## Bacillus subtilis ykpA – Uncharacterized ABC transporter ATP-binding protein YkpA

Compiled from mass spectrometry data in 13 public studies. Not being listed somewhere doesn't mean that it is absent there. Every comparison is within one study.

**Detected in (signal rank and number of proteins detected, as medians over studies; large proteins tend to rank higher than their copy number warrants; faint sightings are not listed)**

cultured cells — no. 170 of 1700 (8 studies, middle half 140 to 200)
pellicle biofilm — no. 280 of 2500 (1 study)
spores — no. 340 of 1500 (2 studies, 240 to 440)
spores and germinating cells — no. 440 of 1500 (1 study)

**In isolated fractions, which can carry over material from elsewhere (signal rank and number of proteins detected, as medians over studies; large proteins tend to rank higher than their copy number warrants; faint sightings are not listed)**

cultured cells, soluble fraction — no. 140 of 1700 (1 study)
cultured cells, culture medium — no. 250 of 1300 (1 study)

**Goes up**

ymcA deletion vs wild type, late exponential phase, in Bacillus subtilis 168 cells grown in LB: 2× (n=4)
ymcA deletion vs (p)ppGpp0 parent, late exponential phase, in Bacillus subtilis 168 cells grown in LB: 1.7× (n=4)

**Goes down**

30 min at 54 °C vs before heat shock, wild type, in Bacillus subtilis cultures grown in LB medium at 37 °C: 1.7× (n=3)
60 min at 54 °C vs before heat shock, wild type, in Bacillus subtilis cultures grown in LB medium at 37 °C: 1.8× (n=3)